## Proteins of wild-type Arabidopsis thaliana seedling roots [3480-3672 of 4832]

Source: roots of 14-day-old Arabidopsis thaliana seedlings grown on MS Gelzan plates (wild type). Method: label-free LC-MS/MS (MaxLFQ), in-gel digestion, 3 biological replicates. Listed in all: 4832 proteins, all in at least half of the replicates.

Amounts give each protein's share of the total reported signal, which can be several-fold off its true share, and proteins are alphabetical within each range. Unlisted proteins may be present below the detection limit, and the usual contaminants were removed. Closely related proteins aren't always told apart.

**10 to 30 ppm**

| Symbol | Protein name |
| --- | --- |
| AAE18 | Probable acyl-activating enzyme 18, peroxisomal |
| ACL5 | Thermospermine synthase ACAULIS5 |
| AGT3 | Alanine--glyoxylate aminotransferase 2 homolog 2, mitochondrial |
| AHK4 | Histidine kinase 4 |
| AOX1A | Ubiquinol oxidase 1a, mitochondrial |
| AP3BA | AP3-complex subunit beta-A |
| APUM1 | Pumilio homolog 1 |
| At1g09490 | NAD-dependent epimerase/dehydratase domain-containing protein |
| At1g20370 | F14O10.3 protein |
| At1g21670 | (thale cress) hypothetical protein |
| At1g21900 | Transmembrane emp24 domain-containing protein p24delta5 |
| At1g22060 | Sporulation-specific protein |
| At1g26550 | Peptidyl-prolyl cis-trans isomerase |
| At1g27170 | Disease resistance protein |
| At1g30760 | Monolignol oxidoreductase AtBBE-like 13 |
| At1g30890 | Integral membrane HRF1 family protein |
| At1g43860 | At1g43860 |
| At1g55450 | S-adenosyl-L-methionine-dependent methyltransferases superfamily protein |
| At1g59520 | (thale cress) hypothetical protein |
| At1g65985 | Uncharacterized protein At1g65985 |
| At1g68070 | RING-type E3 ubiquitin transferase |
| At1g69460 | Transmembrane emp24 domain-containing protein p24delta10 |
| At1g77530 | O-methyltransferase family protein |
| At2g12400 | Uncharacterized protein At2g12400 |
| At2g18900 | Uncharacterized protein At2g18900 |
| At2g23540 | GDSL esterase/lipase At2g23540 |
| At2g25800 | (thale cress) hypothetical protein |
| At2g31740 | S-adenosyl-L-methionine-dependent methyltransferases superfamily protein |
| At2g35410 | Putative chloroplast RNA binding protein |
| At2g35790 | (thale cress) hypothetical protein |
| At2g35920 | DExH-box ATP-dependent RNA helicase DExH1 |
| At2g37990 | Ribosome biogenesis regulatory protein homolog |
| At2g41380 | (thale cress) hypothetical protein |
| At3g02320 | tRNA (guanine(26)-N(2))-dimethyltransferase 2 |
| At3g12760 | Defective in cullin neddylation protein |
| At3g15410 | Leucine-rich repeat (LRR) family protein |
| At3g17340 | ARM repeat superfamily protein |
| At3g17420 | Probable receptor-like protein kinase At3g17420 |
| At3g24530 | AAA-type ATPase family protein / ankyrin repeat family protein |
| At3g24670 | Probable pectate lyase 10 |
| At3g25545 | AT3g25550/MWL2_17 |
| At3g25700 | Eukaryotic aspartyl protease family protein |
| At3g26770 | Alcohol dehydrogenase-like protein |
| At3g33530 | Transducin family protein / WD-40 repeat family protein |
| At3g51130 | PHAF1 protein At3g51130 |
| At4g06599 | Ubiquitin-like domain-containing CTD phosphatase |
| At4g08690 | (thale cress) hypothetical protein |
| At4g12130 | Putative transferase At4g12130, mitochondrial |
| At4g13720 | Inosine triphosphate pyrophosphatase |
| At4g13860 | RNA-binding (RRM/RBD/RNP motifs) family protein |
| At4g17260 | L-lactate dehydrogenase |
| At4g20840 | Berberine bridge enzyme-like 21 |
| At4g22000 | (thale cress) hypothetical protein |
| At4g32960 | BRISC and BRCA1-A complex member 1 |
| At4g36960 | RRM domain-containing protein |
| At5g08500 | Transmembrane CLPTM1 family protein |
| At5g09450 | Pentatricopeptide repeat-containing protein At5g09450, mitochondrial |
| At5g11500 | NFACT RNA-binding domain-containing protein |
| At5g15270 | RNA-binding KH domain-containing protein |
| At5g15640 | Mitochondrial substrate carrier family protein |
| At5g15680 | (thale cress) hypothetical protein |
| At5g18200 | ADP-glucose phosphorylase |
| At5g27670 | Probable histone H2A.5 |
| At5g37475 | Eukaryotic translation initiation factor 3 subunit J |
| At5g45210 | Disease resistance protein (TIR-NBS-LRR class) family |
| At5g48960 | HAD-superfamily hydrolase, subfamily IG, 5'-nucleotidase |
| At5g56900 | Zinc finger CCCH domain-containing protein 64 |
| At5g61450 | P-loop containing nucleoside triphosphate hydrolases superfamily protein |
| AtEH2 | Arabidopsis thaliana EH domain containing protein 2 |
| ATP23 | Mitochondrial inner membrane protease ATP23 |
| AXL1 | NEDD8-activating enzyme E1 regulatory subunit AXL |
| BAG1 | BAG family molecular chaperone regulator 8, chloroplastic |
| BAM2 | Beta-amylase 2, chloroplastic |
| BPM4 | BTB/POZ and MATH domain-containing protein 4 |
| BSK3 | Serine/threonine-protein kinase BSK3 |
| BXL2 | Probable beta-D-xylosidase 2 |
| CAMTA3 | Calmodulin-binding transcription activator 3 |
| CAMTA6 | Calmodulin-binding transcription activator 6 |
| CCR4-1 | Carbon catabolite repressor protein 4 homolog 1 |
| CGE1 | embryo defective 1241, Chloroplast GrpE 1 |
| CID7 | Polyadenylate-binding protein-interacting protein 7 |
| CLPT2 | ATP-dependent Clp protease ATP-binding subunit CLPT2, chloroplastic |
| COX11 | Cytochrome c oxidase assembly protein COX11, mitochondrial |
| CP29A | 29 kDa ribonucleoprotein, chloroplastic |
| CPI1 | Cycloeucalenol cycloisomerase |
| CRWN4 | Protein CROWDED NUCLEI 4 |
| CUV | Pre-mRNA-splicing factor ATP-dependent RNA helicase DEAH7 |
| CYP705A12 | Cytochrome P450 705A12 |
| CYP72A15 | Cytochrome P450 72A15 |
| DCAF1 | DDB1- and CUL4-associated factor homolog 1 |
| DCP5 | Protein decapping 5 |
| DEGP2 | Protease Do-like 2, chloroplastic |
| DEX1 | Protein DEFECTIVE IN EXINE FORMATION 1 |
| DXO1 | NAD-capped RNA hydrolase DXO1 |
| EMB2799 | EMBRYO DEFECTIVE 2799 |
| ERDJ3B | DnaJ protein ERDJ3B |
| EXLA2 | Expansin-like A2 |
| FER3 | Ferritin-3, chloroplastic |
| FPA | Flowering time control protein FPA |
| FTSH10 | ATP-dependent zinc metalloprotease FTSH 10, mitochondrial |
| FTSHI5 | Probable inactive ATP-dependent zinc metalloprotease FTSHI 5, chloroplastic |
| GAUT10 | Probable galacturonosyltransferase 10 |
| GEBPL | GLABROUS1 enhancer-binding protein-like |
| GEK1 | D-aminoacyl-tRNA deacylase |
| GLP9 | Germin-like protein subfamily 1 member 8 |
| GNTI | Alpha-1,3-mannosyl-glycoprotein 2-beta-N-acetylglucosaminyltransferase |
| GPX8 | Probable glutathione peroxidase 8 |
| HCF136 | Photosystem II stability/assembly factor HCF136, chloroplastic |
| HDA6 | Histone deacetylase 6 |
| HISN7 | Bifunctional phosphatase IMPL2, chloroplastic |
| HOS15 | WD40 repeat-containing protein HOS15 |
| HP30-1 | Chloroplastic import inner membrane translocase subunit HP30-1 |
| HRU1 | Hypoxia Responsive Universal Stress Protein 1 |
| INVB | Probable alkaline/neutral invertase B |
| IP5P15 | Type II inositol polyphosphate 5-phosphatase 15 |
| IPS1 | Inositol-3-phosphate synthase isozyme 1 |
| JAL9 | Jacalin-related lectin 9 |
| KIN14J | Kinesin-like protein KIN-14J |
| KU80 | ATP-dependent DNA helicase 2 subunit KU80 |
| LDL1 | Lysine-specific histone demethylase 1 homolog 1 |
| LIP1 | Small GTPase LIP1 |
| LSG1-1 | GTPase LSG1-1 |
| LSM2 | Sm-like protein LSM2 |
| LYSA1 | Diaminopimelate decarboxylase 1, chloroplastic |
| M3KE1 | MAP3K epsilon protein kinase 1 |
| MAX2 | F-box protein MAX2 |
| MCM3 | DNA replication licensing factor MCM3 |
| MCTP6 | Multiple C2 domain and transmembrane region protein 6 |
| MKK2 | Mitogen-activated protein kinase kinase 2 |
| MPK3 | Mitogen-activated protein kinase 3 |
| MSSP2 | Monosaccharide-sensing protein 2 |
| MTR4 | DExH-box ATP-dependent RNA helicase DExH9 |
| NAGS1 | Probable amino-acid acetyltransferase NAGS1, chloroplastic |
| NDT2 | Nicotinamide adenine dinucleotide transporter 2, mitochondrial |
| NEF1 | NO EXINE FORMATION 1 |
| NOC3 | Nucleolar complex-associated protein 3 |
| NPF5.16 | Protein NRT1/ PTR FAMILY 5.16 |
| OFUT1 | O-fucosyltransferase 1 |
| OVA6 | Proline--tRNA ligase, chloroplastic/mitochondrial |
| OXA1L | Mitochondrial inner membrane protein OXA1-like |
| OZS3 | overly zinc sensitive3 |
| PAE12 | Pectin acetylesterase 12 |
| PATL6 | Patellin-6 |
| PCMP-H66 | Pentatricopeptide repeat-containing protein At2g15690, mitochondrial |
| PCO3 | Plant cysteine oxidase 3 |
| PDCD5 | Programmed Cell Death protein 5 |
| PER47 | Peroxidase 47 |
| PEX4 | Protein PEROXIN-4 |
| PIN7 | Auxin efflux carrier component 7 |
| PLC4 | Phosphoinositide phospholipase C 4 |
| POB1 | BTB/POZ domain-containing protein POB1 |
| PPK1 | Photoregulatory Protein Kinase 1, MUT9P-LIKE-KINASE 4, Arabidopsis EL1-like 2 |
| PRA1A3 | PRA1 family protein A3 |
| PRR1 | Pinoresinol reductase 1 |
| PRS2 | Ribose-phosphate pyrophosphokinase 2, chloroplastic |
| RABA2D | Ras-related protein RABA2d |
| RABA5C | Ras-related protein RABA5c |
| RBL | Protein REBELOTE |
| RH30 | DEAD-box ATP-dependent RNA helicase 30 |
| RKL1 | Probable inactive receptor kinase At1g48480 |
| RLK902 | Probable inactive receptor kinase RLK902 |
| RPAC43 | RNA polymerase I subunit 43 |
| rpl2-A | Large ribosomal subunit protein uL2cz/uL2cy |
| rpoA | DNA-directed RNA polymerase subunit alpha |
| rps11 | Small ribosomal subunit protein uS11c |
| rps8 | Small ribosomal subunit protein uS8c |
| SAMC1 | S-adenosylmethionine carrier 1, chloroplastic/mitochondrial |
| SBA1 | ATPase family AAA Domain-containing protein 3A1, SHOT1 Binding ATPase 1 |
| SCL1 | Scarecrow-like protein 1 |
| SCL30A | Serine/arginine-rich SC35-like splicing factor SCL30A |
| SCPL24 | Serine carboxypeptidase 24 |
| SDN3 | Small RNA degrading nuclease 3 |
| SGR6 | Protein SHOOT GRAVITROPISM 6 |
| SH3P3 | SH3 domain-containing protein 3 |
| SLP2 | Shewanella-like protein phosphatase 2 |
| SRF6 | Protein STRUBBELIG-RECEPTOR FAMILY 6 |
| SSB2 | Mitochondrial single-stranded binding protein 2 |
| SSL1 | Protein STRICTOSIDINE SYNTHASE-LIKE 1 |
| SYD | Chromatin structure-remodeling complex protein SYD |
| TAF15B | Transcription initiation factor TFIID subunit 15b |
| TGD2 | Protein TRIGALACTOSYLDIACYLGLYCEROL 2, chloroplastic |
| THO3 | THO complex subunit 3 |
| TOL5 | TOM1-like protein 5 |
| TOL9 | TOM1-like protein 9 |
| TPR8 | tetratricopeptide repeat 8 |
| TS2 | Threonine synthase 2, chloroplastic |
| U2B'' | U2 small nuclear ribonucleoprotein B'' |
| UBP8 | Ubiquitin carboxyl-terminal hydrolase 8 |
| UGT75D1 | UDP-glycosyltransferase 75D1 |
| VAMP714 | Vesicle-associated membrane protein 714 |
| VSR3 | Vacuolar-sorting receptor 3 |
| XCP2 | Cysteine protease XCP2 |
| XPD | General transcription and DNA repair factor IIH helicase subunit XPD |